## Chlorocebus sabaeus DnaJ heat shock protein family (Hsp40) member C1 (DNAJC1)

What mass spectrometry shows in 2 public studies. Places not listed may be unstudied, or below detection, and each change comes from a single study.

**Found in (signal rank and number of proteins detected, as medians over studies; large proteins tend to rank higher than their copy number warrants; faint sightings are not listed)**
- Vero E6 cells (Chlorocebus sabaeus with Severe acute respiratory syndrome coronavirus 2)	no. 2300 of 4300 (1 study)
- Vero E6 cells	no. 2400 of 4000 (1 study)
- COS-7 cells	no. 4500 of 7900 (1 study)